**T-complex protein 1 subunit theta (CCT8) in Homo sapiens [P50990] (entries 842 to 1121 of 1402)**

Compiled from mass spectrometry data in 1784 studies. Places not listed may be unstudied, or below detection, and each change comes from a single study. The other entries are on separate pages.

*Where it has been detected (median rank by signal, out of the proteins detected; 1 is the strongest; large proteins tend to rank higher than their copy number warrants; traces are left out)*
- interventricular septum: #650 of 5400 (1 study)
- tumor interstitial fluid: #420 of 2200 (1 study)
- pancreatic stroma: #400 of 2000 (1 study)
- urinary bladder: #500 of 3100 (2 studies, 420 to 570)
- kidney: #490 of 3000 (9 studies, middle half 370 to 520)
- esophageal epithelium: #450 of 2500 (1 study)
- prostate: #460 of 2500 (5 studies, 210 to 610)
- menstrual blood-derived mesenchymal stem cells: #320 of 1300 (1 study)
- adrenal medulla: #450 of 2400 (1 study)
- mural thrombus: #380 of 1700 (1 study)
- drain fluid: #360 of 1500 (1 study)
- infected red blood cells (Plasmodium falciparum with Homo sapiens): #410 of 1900 (1 study)
- heart left ventricle: #520 of 3100 (5 studies, 200 to 1100)
- skin dermal-epidermal junction: #290 of 920 (1 study)
- uterine fluid: #470 of 2400 (1 study)
- placenta: #390 of 1600 (3 studies, 170 to 430)
- seminal plasma: #270 of 780 (1 study)
- femoral artery: #600 of 3600 (1 study)
- gastric tumor stroma: #400 of 1500 (1 study)
- semen: #360 of 1300 (2 studies, 270 to 450)
- small intestine epithelium: #300 of 890 (1 study)
- leukocytes: #300 of 880 (1 study)
- trigeminal ganglion: #490 of 2300 (1 study)
- hepatic progenitor cells: #600 of 3400 (1 study)
- hepatocytes: #610 of 3500 (7 studies, 200 to 890)
- circulating osteoprogenitor cells: #550 of 2900 (1 study)
- aortic valve: #640 of 3800 (1 study)
- soleus muscle: #710 of 4700 (2 studies, 620 to 810)
- tear fluid: #510 of 2400 (7 studies, 140 to 660)
- heart: #550 of 2800 (5 studies, 200 to 700)
- lung alveoli: #440 of 1700 (1 study)
- skeletal muscle: #490 of 2100 (17 studies, middle half 410 to 660)
- gingiva: #410 of 1400 (1 study)
- lymph node perfusate: #410 of 1500 (1 study)
- bronchoalveolar lavage fluid: #480 of 2000 (3 studies, 400 to 1100)
- muscle-tendon tissue: #590 of 3000 (1 study)
- HepaRG cells: #510 of 2200 (3 studies, 260 to 520)
- hepatocyte-like cells: #620 of 3300 (1 study)
- spleen: #620 of 3200 (1 study)
- cultured adipocytes: #860 of 6000 (1 study)
- infrarenal aorta: #540 of 2300 (1 study)
- OV231 cells: #940 of 7200 (1 study)
- endometrium: #700 of 4000 (1 study)
- bile duct: #590 of 2800 (2 studies, 370 to 810)
- olfactory neuroepithelial cells: #620 of 2900 (1 study)
- mature scar: #430 of 1400 (1 study)
- dermis: #550 of 2300 (3 studies, 290 to 580)
- saliva (microbial community with Homo sapiens): #390 of 1100 (1 study)
- breast milk: #250 of 460 (1 study)
- tear fluid and conjunctival cells: #390 of 1100 (1 study)
- hepatocyte spheroids: #660 of 3200 (3 studies, 290 to 700)
- sonicate fluid: #510 of 1900 (2 studies, 430 to 580)
- umbilical artery: #270 of 500 (1 study)
- epiretinal membrane: #430 of 1200 (1 study)
- skeletal muscle fibers: #590 of 2200 (7 studies, 420 to 1100)
- gingival crevicular fluid: #380 of 880 (1 study)
- thyroid: #560 of 1900 (3 studies, 430 to 790)
- right atrial appendage: #810 of 3900 (1 study)
- saliva: #360 of 790 (3 studies, 310 to 510)
- bile: #580 of 2000 (2 studies, 560 to 610)
- sputum: #570 of 1800 (3 studies, 520 to 940)
- seminal vesicle: #580 of 1800 (1 study)
- follicular fluid: #430 of 980 (1 study)
- melanoma tumor: #720 of 2700 (1 study)
- duodenum: #510 of 1300 (2 studies, 410 to 620)
- brain parenchyma: #340 of 570 (1 study)
- intestine: #700 of 2400 (2 studies, 290 to 1100)
- dental pulp: #430 of 870 (1 study)
- amnion: #700 of 2100 (1 study)
- surgical drain fluid: #630 of 1700 (1 study)
- arterial media: #400 of 670 (1 study)
- lymph node: #690 of 2000 (1 study)
- mammary gland: #490 of 950 (1 study)
- left ventricle myocardium: #840 of 2700 (3 studies, 440 to 920)
- appendix: #750 of 2000 (1 study)
- sweat: #510 of 920 (2 studies, 500 to 510)
- PEO1 cells: #1300 of 6300 (1 study)
- sural nerve: #520 of 920 (1 study)
- MCF7-TR cells: #630 of 1300 (1 study)
- intracellular in epithelial cells (Pseudomonas aeruginosa with Homo sapiens): #1300 of 4200 (1 study)
- type 2 skeletal muscle fibers: #850 of 1900 (1 study)
- right ventricle myocardium: #1000 of 2600 (1 study)
- type 1 skeletal muscle fibers: #890 of 1900 (1 study)
- amniotic fluid cells: #900 of 1800 (3 studies, 460 to 1000)
- outer annulus fibrosus: #980 of 1500 (1 study)
- urine: #1300 of 2300 (4 studies, 560 to 1800)

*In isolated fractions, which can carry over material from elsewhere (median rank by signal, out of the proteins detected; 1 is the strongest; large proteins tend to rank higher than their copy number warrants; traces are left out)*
- K562 cells, NP-40-soluble fraction: #6 of 5400 (1 study)
- Huh7 cells, cytoplasm: #22 of 5700 (1 study)
- HEK293 cells, soluble fraction: #22 of 4300 (1 study)
- HEK293T cells, microsomes: #30 of 6400 (1 study)
- MIA PaCa-2 cells, membranes: #20 of 2300 (1 study)
- K562 cells, lysosomal insoluble fraction: #27 of 3600 (1 study)
- Expi293F cells, extracellular vesicles: #32 of 2900 (1 study)
- HEK293F cells, cytoplasm: #49 of 5700 (1 study)
- C-33 A cells, cytoplasm: #32 of 2300 (1 study)
- Jurkat cells, extracellular vesicles: #39 of 3100 (2 studies, 34 to 44)
- K562 cells, extracellular vesicles: #32 of 1700 (2 studies, 20 to 44)
- NCI-H358 cells in decellularized lung scaffold, extracellular matrix extract (Homo sapiens with Rattus norvegicus): #43 of 3000 (1 study)
- MOLM-13 cells, mitochondria: #37 of 2100 (1 study)
- HEK293F cells, cytosol: #44 of 2900 (1 study)
- IMR-90 cells, insoluble fraction: #70 of 7300 (1 study)
- KE-37 cells, centrosomes: #49 of 3000 (1 study)
- fetal cortex cerebroids, insoluble extracellular matrix fraction: #46 of 2500 (1 study)
- LoVo cells, extracellular vesicles: #43 of 2000 (1 study)
- U937 cells, culture medium: #45 of 2100 (1 study)
- MT-2 cells, culture medium (Homo sapiens with human T-lymphotropic virus 1): #29 of 830 (1 study)
- HCT116 cells, cytoplasm: #56 of 3000 (2 studies, 50 to 61)
- lung cancer cell lines, culture medium: #66 of 4100 (1 study)
- iPSC-derived cortical neurons, insoluble fraction: #60 of 3200 (1 study)
- Huh7 cells, culture medium: #40 of 1400 (1 study)
- H1703 cells, culture medium: #37 of 1100 (1 study)
- MOLM-14 cells, extracellular vesicles: #61 of 2800 (1 study)
- brain microvascular endothelial cells, extracellular vesicles (Homo sapiens with Escherichia coli): #40 of 1200 (1 study)
- colorectal cancer cell lines, culture medium: #79 of 4100 (1 study)
- AGS cells, extracellular vesicles: #49 of 1400 (1 study)
- SUIT-2 cells, culture medium: #57 of 1900 (1 study)
- SiHa cells, cytoplasm: #61 of 2200 (1 study)
- fibroblasts, cytosol: #100 of 6100 (1 study)
- fibroblasts, cytosol (Homo sapiens with Murine respirovirus): #100 of 5900 (1 study)
- K562 cells, lysosomes: #81 of 3700 (1 study)
- MHCCLM3 cells, extracellular vesicles: #51 of 1500 (1 study)
- IMR-90 cells, soluble fraction: #120 of 7100 (1 study)
- MIHA cells, extracellular vesicles: #60 of 1800 (1 study)
- RKO cells, culture medium: #67 of 2200 (1 study)
- fibroblasts, organelles: #120 of 6700 (1 study)
- fibroblasts, organelles (Homo sapiens with Murine respirovirus): #120 of 6700 (1 study)
- SK-OV-3 cells, extracellular vesicles: #50 of 1200 (1 study)
- HIPEC cells, extracellular vesicles (Homo sapiens with Human betaherpesvirus 5): #70 of 2300 (1 study)
- MEG-01 cells, secretome: #72 of 2300 (1 study)
- LoVo cells, culture medium: #70 of 2100 (1 study)
- PLB-985 cells, extracellular vesicles (Homo sapiens with Aspergillus fumigatus): #61 of 1500 (1 study)
- brain microvascular endothelial cells, culture medium: #67 of 1700 (1 study)
- PLB-985 cells, extracellular vesicles: #64 of 1500 (1 study)
- HEK293 cells, cytosol: #77 of 2200 (2 studies, 37 to 120)
- H522 cells, culture medium: #59 of 1300 (1 study)
- Ewing sarcoma xenograft tumors, plasma membrane (Homo sapiens with Mus musculus): #73 of 1800 (1 study)
- pancreatic cancer cell lines, culture medium: #93 of 2900 (2 studies, 51 to 140)
- MHCC97L cells, extracellular vesicles: #66 of 1500 (1 study)
- PC-9 cells, culture medium: #18 of 110 (1 study)
- U2OS cells, SDS-insoluble fraction: #55 of 1000 (1 study)
- MIA PaCa-2 cells, culture medium: #88 of 2600 (2 studies, 76 to 100)
- pancreatic cancer cell lines, cell surface: #100 of 3600 (1 study)
- fetal cortex cerebroids, cellular CHAPS-soluble fraction: #95 of 2700 (1 study)
- HUVEC, culture medium: #100 of 3100 (1 study)
- kidney organoids, cellular fraction: #120 of 4100 (1 study)
- pancreatic cancer cell lines, nucleus: #99 of 2800 (1 study)
- vascular smooth muscle cells, extracellular vesicles: #92 of 2300 (2 studies, 47 to 140)
- cerebral cortex, synaptoneurosomes: #140 of 5400 (1 study)
- cancer-associated fibroblasts, culture medium: #120 of 4100 (1 study)
- HEK293T cells, FUS droplets: #95 of 2400 (1 study)
- HCT116 cells, extracellular vesicles: #84 of 1800 (1 study)
- KM12L4a cells, culture medium: #100 of 2700 (1 study)
- HCT116 cells, culture medium: #98 of 2400 (2 studies, 81 to 120)
- HEK293T cells, culture medium: #80 of 1600 (1 study)
- fibroblasts, mitochondria: #99 of 2300 (1 study)
- HIPEC cells, extracellular vesicles: #99 of 2200 (1 study)
- AGS cells, extracellular vesicles (Homo sapiens with Helicobacter pylori): #83 of 1600 (1 study)
- BxPC-3 cells, extracellular vesicles (Homo sapiens with Rattus norvegicus): #65 of 960 (1 study)
- breast cancer bone metastatic cells, Dact1 condensates: #74 of 1100 (1 study)
- BLaER1 cells, chromatin: #160 of 4800 (1 study)
- NCI-H2081 cells, culture medium: #86 of 1400 (1 study)
- LNCaP cells, extracellular vesicles: #140 of 3800 (1 study)
- MDA-MB-231 cells, nucleus: #160 of 4600 (1 study)
- NGP cells, plasma membrane: #170 of 5500 (1 study)
- HT-29 cells, extracellular vesicles: #110 of 2300 (1 study)
- naive pluripotent stem cells, chromatin: #180 of 5600 (1 study)
- HCT116 cells, membranes: #130 of 3100 (2 studies, 99 to 160)
- HEK293T cells, gel filtration complex fractions: #95 of 1500 (1 study)
- MDA-MB-231 cells, cell surface: #53 of 450 (1 study)
- BEAS-2B cells, cytoplasm: #160 of 3800 (1 study)
- HPDE cells, culture medium: #110 of 2000 (1 study)
- virions (Zaire ebolavirus with Homo sapiens): #150 of 3300 (1 study)
- apoptotic bodies, extracellular vesicles: #120 of 2200 (1 study)
- pancreatic stellate cells, cell surface: #110 of 1800 (1 study)
- KG-1a cells, SMA-resistant membranes: #140 of 2700 (1 study)
- pancreatic stellate cells, culture medium: #120 of 2100 (1 study)
- IGR37 cells, insoluble secretome fraction: #55 of 420 (1 study)
- H1975 cells, culture medium: #93 of 1200 (1 study)
- PANC-1 cells, culture medium: #130 of 2200 (2 studies, 79 to 180)
- U2OS cells, mitochondria-enriched membranes: #170 of 3900 (1 study)
- MDA-MB-468 cells, culture medium: #140 of 2400 (1 study)
- T128 cells, cell surface: #140 of 2800 (1 study)
- LAPC-4 cells, extracellular vesicles: #210 of 5600 (1 study)
- iPSC-derived motor neurons, synaptosomes: #160 of 3300 (1 study)
- SW1573 cells, culture medium: #87 of 970 (1 study)
- prostate cancer cells, culture medium: #170 of 3600 (2 studies, 120 to 210)
- MCF-7 cells, extracellular vesicles: #130 of 2000 (4 studies, 58 to 220)
- H1650 cells, culture medium: #76 of 730 (1 study)
- hemodialysis filter membrane eluate, eluate: #92 of 1000 (1 study)
- angular gyrus, Sarkosyl-soluble fraction: #180 of 4000 (1 study)
- red blood cells, membranes: #80 of 770 (2 studies, 54 to 110)
- brain microvascular endothelial cells, extracellular vesicles: #110 of 1500 (3 studies, 39 to 130)
- MDA-MB-231 cells, culture medium: #150 of 2700 (3 studies, 60 to 240)
- BxPC-3 cells, culture medium: #150 of 2600 (1 study)
- Huh7 cells, nucleus: #200 of 4200 (1 study)
- pancreatic cancer cells, culture medium: #110 of 1300 (1 study)
- HEK293 cells, culture medium: #130 of 1900 (2 studies, 57 to 210)
- CD4+ T cells, extracellular vesicles: #96 of 1000 (1 study)
- HNSCC cell lines, culture medium: #170 of 3000 (1 study)
- U2OS cells, nucleus: #170 of 3100 (1 study)
- iPSC-derived astrocytes, culture medium: #170 of 3100 (1 study)
- foreskin fibroblasts, cytoplasm: #240 of 5900 (1 study)
- HEK293T cells, lysosomes: #160 of 2700 (1 study)
- fetal cortex cerebroids, soluble ECM fraction: #170 of 2800 (1 study)
- HT-29 cells, culture medium: #150 of 2200 (1 study)
- virions (Human betaherpesvirus 5 with Homo sapiens): #150 of 2300 (2 studies, 89 to 220)
- HCC4018 cells, culture medium: #120 of 1500 (1 study)
- IMR-90 cells, lysosomes: #120 of 1300 (1 study)
- iPSC-derived cardiac fibroblast matrix, decellularized extracellular matrix: #250 of 5700 (1 study)
- primary NK cells, extracellular vesicles: #140 of 1700 (1 study)
- spinal cord, synaptoneurosomes: #250 of 5500 (1 study)
- HCT116 cells, nucleus: #200 of 3500 (3 studies, 94 to 350)
- OE21 cells, culture medium: #120 of 1200 (1 study)
- SW480 cells, extracellular vesicles: #140 of 1600 (2 studies, 69 to 200)
- 16HBE14o- cells, extracellular vesicles: #98 of 830 (1 study)
- pancreatic ductal adenocarcinoma cells, secretome: #190 of 3100 (1 study)
- myotubes, culture medium: #170 of 2500 (1 study)
- 16HBE14o- cells, microvesicles: #210 of 3800 (1 study)
- BxPC-3 cells, extracellular vesicles: #210 of 3600 (2 studies, 67 to 360)
- pancreatic cancer stem cells, culture medium: #130 of 1400 (1 study)
- JEG-3 cells, extracellular vesicles (Homo sapiens with Zika virus): #140 of 1600 (1 study)
- Caco-2 cells, extracellular vesicles: #150 of 1700 (1 study)
- COLO 205 cells, extracellular vesicles: #170 of 2100 (1 study)
- HEK293T cells, virus-like particles: #45 of 150 (1 study)
- kidney organoids, extracellular matrix: #220 of 3500 (1 study)
- SU-DHL-5 cells, chromatin: #220 of 3400 (1 study)
- HT-1197 cells, amyloid fraction: #140 of 1500 (1 study)
- iPSC-derived astrocytes, extracellular vesicles: #220 of 3600 (1 study)
- iPSC-derived astrocytes, extracellular vesicles (Homo sapiens with JC polyomavirus): #230 of 3600 (1 study)
- trophectoderm stem cells, extracellular vesicles: #180 of 2300 (1 study)
- neuroblastoma tumoroids, culture medium: #130 of 1200 (1 study)
- rhabdomyosarcoma cells, membranes: #260 of 4500 (1 study)
- Caco-2 cells, culture medium: #180 of 2100 (2 studies, 170 to 180)
- H2228 cells, culture medium: #140 of 1300 (1 study)
- PANC-1 cells, extracellular vesicles: #200 of 2500 (1 study)
- endothelial cell-pericyte junctions, cell-cell junctions: #99 of 630 (1 study)
- umbilical vein endothelial cells, mitochondria (Homo sapiens with Acinetobacter baumannii): #200 of 2600 (1 study)
- NBL-S cells, plasma membrane: #280 of 4800 (1 study)
- DiFi cells, extracellular nanoparticles: #140 of 1300 (1 study)
- HEK293T cells, extracellular vesicles: #190 of 2300 (4 studies, 100 to 290)
- HD-MB03 cells, nucleus: #190 of 2200 (1 study)
- 16HBE14o- cells, microvesicles (Homo sapiens with Mycobacteroides abscessus): #270 of 4500 (1 study)
- HEK293F cells, microsomes: #240 of 3500 (1 study)
- MDA-MB-231 cells, sheddome supernatant: #180 of 2100 (1 study)
- Jurkat cells, SMA-resistant membranes: #160 of 1500 (1 study)
- HS-5 cells, culture medium: #180 of 1900 (1 study)
- fibroblasts, nucleus: #330 of 6600 (1 study)
- HCC4006 cells, culture medium: #120 of 850 (1 study)
- fibroblasts, nucleus (Homo sapiens with Murine respirovirus): #340 of 6600 (1 study)
- MDA-MB-231 cells, cytosol: #270 of 4200 (1 study)
- HUVEC, extracellular matrix deposit: #170 of 1700 (1 study)
- glioblastoma cells, culture medium: #200 of 2300 (2 studies, 190 to 220)
- engineered vascular tissue, soluble extract: #380 of 8100 (1 study)
- ASC52telo cells, extracellular vesicles: #260 of 3700 (1 study)
- MIA PaCa-2 cells, soluble fraction: #190 of 2000 (1 study)
- 786-O cells, extracellular vesicles: #110 of 690 (1 study)
- A431 cells, culture medium: #140 of 1100 (1 study)
- retina, extracellular vesicles: #160 of 1300 (1 study)
- MDA-MB-231 cells, membranes: #290 of 4300 (1 study)
- engineered vascular tissue, ECM-enriched extract (guanidine): #390 of 7800 (1 study)
- A549 cells, culture medium: #240 of 2900 (2 studies, 120 to 360)
- COLO 205 cells, culture medium: #210 of 2200 (1 study)
- A549 cells, cytosol: #70 of 240 (1 study)
- MDA-MB-231 cells, extracellular vesicles: #190 of 1800 (6 studies, 95 to 330)
- retina, RIPA buffer extract: #310 of 4600 (1 study)
- PC-3 cells, membranes: #310 of 4600 (1 study)
- breast fibroblasts, extracellular vesicles: #160 of 1100 (1 study)
- bronchoalveolar lavage fluid, depleted of abundant proteins: #190 of 1700 (1 study)
- RL95-2 cells, extracellular vesicles: #180 of 1400 (1 study)
- WI-26 fibroblasts, culture medium: #210 of 2000 (1 study)
- SH-SY5Y cells, extracellular neuromelanin-like granules: #200 of 1900 (1 study)
- umbilical vein endothelial cells, mitochondria: #250 of 2900 (1 study)
- endometrial tumor, extracellular vesicles: #140 of 900 (1 study)
- KU812 cells, RNA-binding proteome: #180 of 1400 (1 study)
- cardiac progenitor cells, extracellular vesicles: #150 of 960 (2 studies, 130 to 160)
- LN-308 cells, culture medium: #150 of 1100 (1 study)
- U2OS cells, mitochondrial membranes: #290 of 3600 (1 study)
- HEK293 cells, extracellular vesicles: #130 of 770 (1 study)
- cerebral cortex, microvessels: #370 of 6100 (1 study)
- neutrophils, cytosol: #190 of 1500 (1 study)